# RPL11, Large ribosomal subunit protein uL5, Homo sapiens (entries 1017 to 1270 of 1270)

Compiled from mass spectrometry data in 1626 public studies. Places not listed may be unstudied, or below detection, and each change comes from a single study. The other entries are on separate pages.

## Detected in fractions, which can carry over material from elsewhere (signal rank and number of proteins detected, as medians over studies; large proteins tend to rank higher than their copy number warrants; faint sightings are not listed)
  retina, lysis buffer extract  rank 370 of 4400 (1 study)
  hippocampus, RIPA buffer extract  rank 360 of 4200 (1 study)
  activated naive B cells, organelles  rank 120 of 470 (1 study)
  BJ fibroblasts, protein aggregates  rank 220 of 1500 (1 study)
  HT-1197 cells, amyloid fraction  rank 220 of 1500 (1 study)
  U2OS cells, mitochondria-enriched membranes  rank 360 of 3900 (1 study)
  C-33 A cells, cytoplasm  rank 280 of 2300 (1 study)
  K562 cells, mitochondria soluble fraction  rank 280 of 2200 (1 study)
  SHEP21N cells, membranes  rank 340 of 3200 (1 study)
  HCT116 cells, cytoplasm  rank 340 of 3200 (1 study)
  activated naive B cells, cytoplasm  rank 140 of 560 (1 study)
  lung fibroblasts, extracellular matrix  rank 180 of 850 (1 study)
  MCF-7 cells, extracellular vesicles  rank 300 of 2400 (2 studies, 150 to 450)
  Jurkat cells, extracellular vesicles  rank 350 of 3100 (2 studies, 280 to 420)
  kidney organoids, cellular fraction  rank 400 of 4100 (1 study)
  ARPE-19 cells, late endosomes  rank 310 of 2400 (1 study)
  liver, low-speed pellet  rank 380 of 3600 (1 study)
  HEK293T cells, FUS droplets  rank 310 of 2400 (1 study)
  NBL-S cells, plasma membrane  rank 440 of 4800 (1 study)
  neuroblastoma xenograft, plasma membrane  rank 420 of 4300 (1 study)
  16HBE14o- cells, extracellular vesicles  rank 180 of 830 (1 study)
  HCT116 cells, nucleus  rank 380 of 3500 (3 studies, 300 to 590)
  HEK293T cells, mitoribosomes  rank 160 of 580 (1 study)
  K562 cells, lysosomes  rank 400 of 3700 (1 study)
  HIPEC cells, extracellular vesicles  rank 310 of 2200 (1 study)
  HD-MB03 cells, nucleus  rank 310 of 2200 (1 study)
  BEAS-2B cells, nucleus  rank 400 of 3600 (1 study)
  MEG-01 cells, secretome  rank 330 of 2300 (1 study)
  HEK293T cells, mitochondria  rank 360 of 2800 (3 studies, 260 to 660)
  HEK293 cells, nucleoplasm  rank 420 of 3700 (2 studies, 160 to 680)
  umbilical vein endothelial cells, mitochondria  rank 380 of 2900 (1 study)
  iPSC-derived astrocytes, extracellular vesicles  rank 430 of 3600 (1 study)
  IMR-5 cells, plasma membrane  rank 480 of 4500 (1 study)
  SK-BR-3 cells, membranes  rank 350 of 2500 (1 study)
  KM12L4a cells, culture medium  rank 380 of 2700 (1 study)
  brain microvascular endothelial cells, extracellular vesicles (Homo sapiens with Escherichia coli)  rank 250 of 1200 (1 study)
  HL-60 cells, SMA-resistant membranes  rank 270 of 1400 (1 study)
  IMR-90 cells, lysosomes  rank 270 of 1300 (1 study)
  PNT2 cells, membranes  rank 410 of 3000 (1 study)
  MOLM-14 cells, extracellular vesicles  rank 400 of 2800 (1 study)
  LNCaP cells, extracellular vesicles  rank 470 of 3800 (1 study)
  MT-2 cells, culture medium (Homo sapiens with human T-lymphotropic virus 1)  rank 220 of 830 (1 study)
  K562 cells, lysosomal insoluble fraction  rank 460 of 3600 (1 study)
  Ewing sarcoma xenograft tumors, plasma membrane (Homo sapiens with Mus musculus)  rank 330 of 1800 (1 study)
  MCF10A cells, extracellular vesicles  rank 350 of 2100 (1 study)
  A549 cells, late endosomes (Homo sapiens with Influenza A virus)  rank 660 of 7200 (1 study)
  lung, soluble fraction  rank 370 of 2300 (1 study)
  C91/PL cells, virions (Homo sapiens with Human T-lymphotropic virus 1)  rank 360 of 2100 (1 study)
  brain microvascular endothelial cells, extracellular vesicles  rank 310 of 1500 (3 studies, 160 to 330)
  circulating angiogenic cells, culture medium  rank 270 of 1100 (1 study)
  HT-29 cells, extracellular vesicles  rank 390 of 2300 (1 study)
  fibroblasts, mitochondria-enriched membranes  rank 440 of 3100 (1 study)
  OE21 cells, culture medium  rank 280 of 1200 (1 study)
  MCF7 cells, membrane and organelle fraction  rank 350 of 1800 (1 study)
  K562 cells, extracellular vesicles  rank 340 of 1700 (2 studies, 240 to 440)
  LAPC-4 cells, extracellular vesicles  rank 630 of 5600 (1 study)
  pancreatic cancer stem cells, culture medium  rank 310 of 1400 (1 study)
  HAP1 cells, nucleus  rank 410 of 2400 (1 study)
  SiHa cells, cytoplasm  rank 390 of 2200 (1 study)
  CD4+ T cells, extracellular vesicles  rank 270 of 1000 (1 study)
  dermal fibroblasts, extracellular matrix  rank 320 of 1400 (1 study)
  virions (Human betaherpesvirus 5 with Homo sapiens)  rank 410 of 2300 (2 studies, 250 to 560)
  HEK293 cells, mitochondria  rank 460 of 2900 (5 studies, 170 to 690)
  HCT116 cells, extracellular vesicles  rank 370 of 1800 (1 study)
  LoVo cells, extracellular vesicles  rank 380 of 2000 (1 study)
  HEK293T cells, lysosomes  rank 450 of 2700 (1 study)
  trophectoderm stem cells, extracellular vesicles  rank 410 of 2300 (1 study)
  HCT116 cells, membranes  rank 480 of 3100 (2 studies, 370 to 600)
  Caco-2 cells, culture medium  rank 390 of 2000 (1 study)
  pancreatic cancer cells, culture medium  rank 320 of 1300 (1 study)
  RT4 cells, amyloid fraction  rank 330 of 1300 (1 study)
  cerebral cortex, microvessels  rank 710 of 6100 (1 study)
  glomerulus, extracellular matrix-enriched fraction  rank 300 of 1100 (1 study)
  induced pluripotent stem cells, culture medium  rank 360 of 1600 (1 study)
  pancreatic cancer cell lines, nucleus  rank 490 of 2800 (1 study)
  HaCaT cells, culture medium  rank 340 of 1300 (1 study)
  HEK293 cells, nucleus  rank 330 of 1200 (1 study)
  skin, cellular extract  rank 370 of 1500 (1 study)
  REH cells, nucleus  rank 360 of 1400 (1 study)
  brain white matter, myelin  rank 660 of 4600 (1 study)
  SW480 cells, culture medium  rank 600 of 3700 (2 studies, 540 to 650)
  RL95-2 cells, extracellular vesicles  rank 380 of 1400 (1 study)
  COLO 205 cells, extracellular vesicles  rank 460 of 2100 (1 study)
  neuroblastoma tumoroids, culture medium  rank 350 of 1200 (1 study)
  fibroblasts, nucleus  rank 840 of 6600 (1 study)
  MDA-MB-231 cells, sheddome supernatant  rank 470 of 2100 (1 study)
  Jurkat cells, SMA-resistant membranes  rank 410 of 1500 (1 study)
  fibroblasts, nucleus (Homo sapiens with Murine respirovirus)  rank 870 of 6600 (1 study)
  lung, insoluble fraction  rank 400 of 1400 (1 study)
  PC-3 cells, membranes  rank 740 of 4600 (1 study)
  HCT116 cells, mitochondria  rank 570 of 2700 (1 study)
  KU812 cells, RNA-binding proteome  rank 410 of 1400 (1 study)
  HCT116 cells, culture medium  rank 540 of 2400 (1 study)
  ascites, extracellular vesicles  rank 620 of 2900 (1 study)
  HF-TERT fibroblasts, cell surface (Homo sapiens with human cytomegalovirus)  rank 490 of 1700 (1 study)
  metastatic melanoma tissue, extracellular vesicles  rank 940 of 6000 (1 study)
  angular gyrus, Sarkosyl-soluble fraction  rank 780 of 4000 (1 study)
  liver, RIPA-soluble fraction  rank 580 of 2200 (1 study)
  naive pluripotent stem cells, chromatin  rank 930 of 5600 (1 study)
  fibroblasts, mitochondria  rank 600 of 2300 (1 study)
  SU-DHL-5 cells, chromatin  rank 730 of 3400 (1 study)
  fetal cortex cerebroids, cellular CHAPS-soluble fraction  rank 660 of 2700 (1 study)
  bronchial epithelial cells, mucus  rank 800 of 4000 (1 study)
  pancreatic stellate cells, culture medium  rank 580 of 2100 (1 study)
  HEK293 cells, soluble fraction  rank 860 of 4300 (1 study)
  iPSC-derived motor neurons, synaptosomes  rank 760 of 3300 (1 study)
  U2OS cells, mitochondrial membranes  rank 790 of 3600 (1 study)
  ASC52telo cells, extracellular vesicles  rank 820 of 3700 (1 study)
  P493-6 cells, membranes  rank 740 of 2700 (1 study)
  blood plasma, depleted of abundant proteins  rank 830 of 3300 (2 studies, 360 to 1300)
  pancreatic cancer cell lines, culture medium  rank 810 of 2900 (2 studies, 490 to 1100)
  NB-EBC1 cells, plasma membrane  rank 1100 of 5000 (1 study)
  HEK293 cells, culture medium  rank 760 of 2500 (1 study)
  HUVEC, culture medium  rank 890 of 3100 (1 study)
  nasal epithelial cells, mucus  rank 1000 of 4000 (1 study)
  IMR-90 cells, soluble fraction  rank 1400 of 7100 (1 study)
  LS1034 cells, culture medium  rank 1300 of 5700 (1 study)
  spinal cord, synaptoneurosomes  rank 1200 of 5500 (1 study)
  K562 cells, NP-40-soluble fraction  rank 1200 of 5400 (1 study)
  Huh7 cells, nucleus  rank 1100 of 4200 (1 study)
  Huh7 cells, cytoplasm  rank 1400 of 5700 (1 study)
  fibroblasts, cytosol  rank 1500 of 6100 (1 study)
  fibroblasts, cytosol (Homo sapiens with Murine respirovirus)  rank 1600 of 5900 (1 study)

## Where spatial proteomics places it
  ribosome  Flp-In 293 cells, U2OS cells, THP-1 cells, iNeurons, CFBE41o- cells

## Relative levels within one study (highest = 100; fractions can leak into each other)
  induced pluripotent stem cells 100, neural progenitor cells 56, cortical neurons 46
  HT-29 cells 100, induced pluripotent stem cells 90, RKO cells 54
  HL-60 cells 100, SD-1 cells 99, SIG-M5 cells 95, MM1 cells 87, down to SET-2 cells 49
  SU.86.86 cells 100, KYSE-270 cells 78, TT cells 61, COR-L24 cells 45
  medial ganglionic eminence 100, cerebral cortex 80, lateral ganglionic eminence 65, dorsal subventricular zone 49, down to cerebellar cortex 32
  fractions of trophectoderm stem cells: whole 100, nanovesicles 97, extracellular vesicles 46
  RPE1 cells 100, HCT116 cells 61, U2OS cells 61, HEK293T cells 55
  Panc 10.05 cells 100, PANC-1 cells 50, AsPC-1 cells 28, HPAC cells 23, down to SW1990 cells 13
  pancreatic stellate cells 100, PANC-1 and stellate cell co-culture 20, PANC-1 cells 16
  pancreatic stellate cells 100, PANC-1 cells 30, PANC-1 and stellate cell co-culture 19
  bone marrow reticulocytes 100, reticulocytes 27
  fractions of HEK293T cells: microsomes 100, whole 20, REEP5-positive ER membrane vesicles 15
  fractions of HEK293T cells: microsomes 100, SEC61b-positive ER membrane vesicles 18, whole 16

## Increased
  PeS-9 (4 µM, 48 h) vs DMSO vehicle [human 22Rv1 prostate cancer cells]: 1.7-fold (n=3)
  EBV infection (2 days) vs uninfected [primary B cells isolated from human peripheral blood and cultured]: 1.7-fold (n=3)
  EBV infection (4 days) vs uninfected [primary B cells isolated from human peripheral blood and cultured]: 1.6-fold (n=3)
  EBV infection (7 days) vs uninfected [primary B cells isolated from human peripheral blood and cultured]: 1.7-fold (n=3)
  EBV infection (14 days) vs uninfected [primary B cells isolated from human peripheral blood and cultured]: 1.5-fold (n=3)
  EBV infection (28 days) vs uninfected [primary B cells isolated from human peripheral blood and cultured]: 1.5-fold (n=3)
  bone marrow (immature) reticulocytes vs circulating reticulocytes [human bone marrow reticulocytes vs human circulating reticulocytes isolated from peripheral blood]: 3-fold (n=4)
  triple-negative breast tumor vs matched adjacent non-tumor tissue [surgically resected breast tissue from patients with triple-negative breast cancer]: 1.6-fold (n=9)
  colon tumour vs non-tumour mucosa [extracellular vesicles isolated from the interstitium of human colon tissue]: 2-fold (n=10)
  CSC-enriched spheroids in serum-free 3D culture vs adherent parental cells in serum-containing medium [human HCT116 colorectal cancer cells]: 1.6-fold (n=3)
  Httex1 72Q vs Httex1 16Q [urea-soluble insoluble fraction of human HEK293 cells transfected with huntingtin exon 1 constructs]: 2.1-fold (n=3)
  Httex1 72Q-GFP vs GFP alone [urea-soluble insoluble fraction of human HEK293 cells transfected with huntingtin exon 1 constructs]: 1.8-fold (n=3)
  MG132 vs DMSO in cysteine-free medium [human HEK293T cells]: 2.4-fold (n=4)
  MLN4924 vs DMSO in cysteine-free medium [human HEK293T cells]: 1.6-fold (n=4)
  HNF4A DNA-binding domain deletion vs wild type, at day 16 [immature hepatocytes (day 16 of differentiation) derived from human embryonic stem cells]: 1.7-fold (n=4)
  MERS-CoV infection (24 h) vs mock [human Huh7 hepatoma cells]: 1.5-fold (n=3)
  dengue virus 2 infection vs mock, in empty-vector control cells [human Huh7.5 hepatoma cells transduced with lentivirus]: 1.6-fold (n=5)
  aneurysm tissue without thrombus vs control aorta [infrarenal abdominal aorta tissue from human adults]: 1.7-fold (n=5)
  Crohn's disease vs healthy control [intestinal biopsies (ileum or colon) from newly diagnosed, treatment-naive patients and healthy controls]: 1.7-fold (n=67)
  JC polyomavirus infection (day 14) vs mock infection [small extracellular vesicles from the supernatant of human iPSC-derived astrocytes]: 1.6-fold (n=4)
  JC polyomavirus infection (day 21) vs mock infection [small extracellular vesicles from the supernatant of human iPSC-derived astrocytes]: 1.7-fold (n=4)
  severe alcohol-related hepatitis vs healthy liver [RIPA-insoluble protein fraction of human liver tissue]: 2-fold (n=11)
  severe alcohol-related hepatitis vs alcohol-related cirrhosis [RIPA-insoluble protein fraction of human liver tissue]: 1.7-fold (n=11)
  lung adenocarcinoma vs matched adjacent normal lung [surgically resected lung tissue from lung adenocarcinoma patients]: 1.9-fold (n=22)
  classical Hodgkin lymphoma cells vs small lymphocytic lymphoma cells [laser-microdissected cells from FFPE lymph node tissue of a patient with composite lymphoma]: 2.1-fold (n=4, technical repeats)
  IFNγ (250 U/ml, 48 h) vs untreated [human MD55A3 melanoma cells]: 1.9-fold (n=2)
  formalin-fixed paraffin-embedded vs fresh frozen preservation [WHO grade I meningioma tumour tissue from patients]: 1.7-fold (n=8)

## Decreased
  term vs second trimester gestation [extracellular vesicles isolated from human amniotic fluid]: 1.7-fold (n=6)
  ARDS vs healthy control [sorted CD14++CD16- classical blood monocytes of adults]: 1.9-fold (n=4)
  prototypic OROV BeAn infection vs mock [brain organoids derived from human induced pluripotent stem cells]: 2.2-fold (n=3)
  novel reassortant OROV infection vs mock [brain organoids derived from human induced pluripotent stem cells]: 1.9-fold (n=3)
  BT-549 triple-negative breast cancer cells vs non-tumorigenic MCF-10A cells [human BT-549 breast cancer cells vs human MCF-10A breast epithelial cells]: 1.5-fold (n=9)
  TWS119 (7 µmol/L) vs DMSO [chronically stimulated human primary CD8+ T cells expanded in culture]: 4.3-fold (n=3)
  day 43 vs day 0 of differentiation [human cerebral organoids derived from stem cells]: 1.4-fold (n=4)
  day 70 vs day 0 of differentiation [human cerebral organoids derived from stem cells]: 1.6-fold (n=4)
  day 120 vs day 0 of differentiation [human cerebral organoids derived from stem cells]: 1.6-fold (n=4)
  cortical organoids (IDMA medium) vs undifferentiated iPSCs [10-week cortical organoids differentiated from human induced pluripotent stem cells vs human induced pluripotent stem cells (UCLiOO017-A-1 line)]: 1.5-fold (n=3)
  cortical organoids (BrainPhys medium) vs undifferentiated iPSCs [10-week cortical organoids differentiated from human induced pluripotent stem cells vs human induced pluripotent stem cells (UCLiOO017-A-1 line)]: 1.6-fold (n=3)
  14 days of differentiation (PBS) vs undifferentiated [human neural stem cells differentiated in culture for 14 days vs human neural stem cells in culture]: 1.8-fold (n=3)
  30 days of differentiation vs undifferentiated stem cells [human neocortex-derived neuroepithelial stem cell cultures]: 1.6-fold (n=3)
  60 days of differentiation vs undifferentiated stem cells [human neocortex-derived neuroepithelial stem cell cultures]: 1.7-fold (n=3)
  90 days of differentiation vs undifferentiated stem cells [human neocortex-derived neuroepithelial stem cell cultures]: 2.2-fold (n=3)
  120 days of differentiation vs undifferentiated stem cells [human neocortex-derived neuroepithelial stem cell cultures]: 1.5-fold (n=2)
  embryoid body differentiation vs undifferentiated stem cells [embryoid bodies differentiated from human H9 embryonic stem cells vs human H9 embryonic stem cells]: 1.4-fold (n=3)
  Barrett's esophagus vs normal esophagus [esophageal biopsies from humans]: 5.1-fold (n=5)
  neoplastic parenchyma vs histologically healthy acinar parenchyma [microdissected parenchymal regions of pancreas from pancreatic ductal adenocarcinoma patients]: 2.5-fold (n=9)
  day 11 vs day 7 of culture [human hematopoietic stem cells cultured ex vivo]: 1.7-fold (n=4)
  ionizing radiation-induced senescence vs proliferating cells [human hTERT RPE-1 retinal pigment epithelial cells]: 1.5-fold (n=4)
  poliovirus (3 h) vs mock [polysomes isolated from human Huh7 cells]: 2-fold (n=3)
  day 7 vs day 0 of differentiation [human imBMEP-A immortalized bone marrow erythroid progenitor cells]: 3.2-fold (n=8)
  day 2 vs day 0 of neuronal differentiation [H9 human embryonic stem cells differentiating into induced neurons by NGN2 induction]: 1.6-fold (n=2)
  day 4 vs day 0 of neuronal differentiation [H9 human embryonic stem cells differentiating into induced neurons by NGN2 induction]: 1.8-fold (n=2)
  day 6 vs day 0 of neuronal differentiation [H9 human embryonic stem cells differentiating into induced neurons by NGN2 induction]: 1.9-fold (n=2)
  day 8 vs day 0 of neuronal differentiation [H9 human embryonic stem cells differentiating into induced neurons by NGN2 induction]: 1.9-fold (n=2); this study has 2 more such comparisons
  9 days of differentiation vs undifferentiated iPSCs [human iPSC-derived NGN2-induced glial-free excitatory neurons (igNeurons) differentiated from iPSCs]: 3.8-fold (n=3)
  day 40 neurons vs undifferentiated iPSCs [human iPSC-derived NGN2-induced glial-free excitatory neurons (igNeurons) differentiated from iPSCs]: 5.8-fold (n=3)
  day 7 of neuronal induction vs undifferentiated iPSCs [human iPSC-derived cells carrying doxycycline-inducible NGN2, cultured feeder-free]: 1.7-fold (n=3)
  day 14 of neuronal induction vs undifferentiated iPSCs [human iPSC-derived cells carrying doxycycline-inducible NGN2, cultured feeder-free]: 1.6-fold (n=3)
  day 17 of differentiation vs day 0 [human induced pluripotent stem cells differentiated into keratinocytes in culture]: 1.6-fold (n=5)
  day 7 of neuronal differentiation vs undifferentiated iPSCs [human KOLF2.1J iPSCs differentiated into neurons in culture]: 1.9-fold (n=5)
  day 10 of neuronal differentiation vs undifferentiated iPSCs [human KOLF2.1J iPSCs differentiated into neurons in culture]: 2.2-fold (n=5)
  day 14 of neuronal differentiation vs undifferentiated iPSCs [human KOLF2.1J iPSCs differentiated into neurons in culture]: 2.5-fold (n=5)
  day 21 of neuronal differentiation vs undifferentiated iPSCs [human KOLF2.1J iPSCs differentiated into neurons in culture]: 2.4-fold (n=5)
  day 28 of neuronal differentiation vs undifferentiated iPSCs [human KOLF2.1J iPSCs differentiated into neurons in culture]: 2.8-fold (n=5)
  RNF19B activation vs non-targeting control, both after CTL019 CAR-T cells [human JeKo-1 mantle cell lymphoma cells with CRISPR activation]: 1.9-fold (n=3)
  ATP6V1E1 knockdown vs non-targeting control [lysosomes isolated by Lyso-IP from human K562 CRISPRi cells (total lysosomal extract)]: 1.4-fold (n=3)
  differentiation day 2 (48 h) vs proliferating myoblasts (day -1) [immortalized human KM155C25 skeletal muscle satellite cells]: 1.3-fold (n=3)
  differentiation day 3 (72 h) vs proliferating myoblasts (day -1) [immortalized human KM155C25 skeletal muscle satellite cells]: 1.4-fold (n=3)
  differentiation day 4 (96 h) vs proliferating myoblasts (day -1) [immortalized human KM155C25 skeletal muscle satellite cells]: 1.4-fold (n=3)
  day 15 of differentiation vs day 0, wild type [human LUHMES cells differentiated towards neurons in culture]: 1.9-fold (n=3)
  palbociclib (7 days) vs DMSO, in serum-containing medium [human MDA-MB-231 breast cancer cells]: 1.6-fold (n=2)
  MDA-MB-231 triple-negative breast cancer cells vs non-tumorigenic MCF-10A cells [human MDA-MB-231 breast cancer cells vs human MCF-10A breast epithelial cells]: 1.6-fold (n=9)
  differentiation time point 10 vs time point 1 [human iPSC-derived patterned motor neurons]: 2.2-fold (n=2)
  neural progenitor cells vs pluripotent stem cells [neural progenitor cells differentiated from human induced pluripotent stem cells vs human induced pluripotent stem cells]: 1.7-fold (n=6)
  day 21 neural stem cells vs day 0 iPSCs [3D neural stem cell spheroids derived from human SBAD2 iPSCs by neural induction vs human SBAD2 induced pluripotent stem cells]: 1.7-fold (n=5)
  acinar cell carcinoma vs normal [formalin-fixed paraffin-embedded pancreas tissue from people]: 1.6-fold (n=9)
  pancreatoblastoma vs normal [formalin-fixed paraffin-embedded pancreas tissue from people]: 1.6-fold (n=9)
  pancreatic ductal adenocarcinoma vs normal [formalin-fixed paraffin-embedded pancreas tissue from people]: 2.9-fold (n=9)
  500 nM brequinar (7 days) vs DMSO [human PaTu-8902 pancreatic cancer cells]: 1.4-fold (n=3)
  5 uM brequinar (7 days) vs DMSO [human PaTu-8902 pancreatic cancer cells]: 2.1-fold (n=3)
  5 uM brequinar (24 h) vs DMSO [human PaTu-8988T pancreatic cancer cells]: 1.4-fold (n=3)
  METTL1 knockout vs control [human prostate cancer cell line clones edited with CRISPR-Cas9]: 1.8-fold (n=8)
  day 8 vs day 0 of neuronal induction, 2D culture [human ReNcell neural stem cells differentiated into neurons]: 1.7-fold (n=2)
  day 18 vs day 0 of neuronal induction, 2D culture [human ReNcell neural stem cells differentiated into neurons]: 1.5-fold (n=2)
  differentiated vs undifferentiated, wild type [human SH-SY5Y neuroblastoma cells]: 1.9-fold (n=3)
  FB23-2 (8 µM, 24 h) vs DMSO [patient-derived SU-DIPGXIII diffuse midline glioma cells]: 1.5-fold (n=3)
  oxaliplatin vs untreated, both with OGT knockdown [human SW620 colorectal cancer cells]: 2-fold (n=3)
  TNF plus cycloheximide (24 h) vs before treatment [culture supernatant of human THP-1 cells]: 1.6-fold (n=4)
  M1 polarisation (IFN-γ and LPS) vs unpolarised M0 [serum-free conditioned medium from PMA-differentiated human THP-1 macrophages]: 1.7-fold (n=3)
  reconditioning with whole blood vs decellularized [tissue-engineered human veins]: 1.5-fold (n=15)
  aging vs control [human WI-38 fibroblast cells]: 1.4-fold

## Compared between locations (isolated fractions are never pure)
  late vs early endosomes, infected without amphotericin B [Homo sapiens A549 cells]: 1.6-fold lower (n=3)
  EV-rich SEC fraction vs bulk protein SEC fraction [Homo sapiens ascites]: 5.5-fold higher (n=12)
  nucleus vs cytosol, resting cells [Homo sapiens CD4+ T cells]: 2-fold lower (n=3)
  membrane/organelle fraction vs cytosol, resting cells [Homo sapiens CD4+ T cells]: 2-fold lower (n=3)
  isolated cerebral vessels vs bulk cortical tissue [cortical brain tissue of healthy adult humans]: 2.8-fold higher (n=4)
  nucleus vs cytoplasm in mock-infected cells [Homo sapiens cultured cells]: 3-fold higher (n=4)
  supermeres vs extracellular vesicle pellet, 2D culture [conditioned medium of human DiFi colorectal cancer cells]: 5.8-fold lower (n=3)
  fibroblasts vs iPSCs [Homo sapiens]: 1.4-fold lower (n=3)
  microsomes vs cell lysate [human HEK293T cells expressing cleavable epitope-tagged REEP5]: 4.8-fold higher (n=3)
  microsomes vs cell lysate [human HEK293T cells expressing cleavable epitope-tagged SEC61b]: 6.1-fold higher (n=3)
  neurites vs somata, wild-type ZNF804A [Homo sapiens iPSC-derived cortical neurons]: 2.2-fold lower (n=5)
  low-density vs normal-density neutrophils, both from G-CSF-treated donors [Homo sapiens]: 2.3-fold higher (n=6)
  low-density vs normal-density neutrophils, both after surgery [Homo sapiens]: 4.9-fold higher (n=4)
  MoVes vs small EVs [extracellular vesicles from human MDA-MB-231 breast cancer cells]: 1.6-fold lower (n=3)
  islets vs exocrine tissue, non-pregnant [Homo sapiens]: 2.2-fold lower (n=6)
  RKO cells vs iPSCs [Homo sapiens]: 1.7-fold lower (n=3)
  spinal cord vs cerebral cortex [formalin-fixed paraffin-embedded mid-gestation human fetal brain tissue (14-16 gestational weeks)]: 2.7-fold lower (n=6)
  small extracellular vesicles vs cell lysate [human SW480 colorectal cancer cells]: 7.9-fold lower (n=3)
  large extracellular vesicles vs cell lysate [human SW480 colorectal cancer cells]: 3.2-fold lower (n=3)
  extracellular vesicles vs whole cell lysate [Homo sapiens trophectoderm stem cells]: 2.1-fold lower (n=6)

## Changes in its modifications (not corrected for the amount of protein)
  K159 ubiquitination (GlyGly on lysine) (P62913): CSK inhibitor (5 min) vs DMSO [human TMD8 B-cell lymphoma cells]: 3.9-fold higher (n=2)
  S29 phosphorylation (P62913): additional 10% serum (10 min) vs untreated [human SU-DHL-4 cells]: 3.5-fold lower (n=4)
  T47 phosphorylation (P62913): 10% serum (10 min) vs untreated [human cardiac myocytes (HCM) in culture]: 11-fold lower (n=4)
  T47 phosphorylation (P62913): USP7 inhibitor (4 h) vs untreated [human retinal pigment epithelial cells]: 1.7-fold higher (n=2)
  T47 phosphorylation (P62913): okadaic acid vs untreated [human retinal pigment epithelial cells]: 1.3-fold higher (n=3)
  T73 phosphorylation (P62913): 10% serum (10 min) vs untreated [human cardiac myocytes (HCM) in culture]: 5-fold lower (n=4)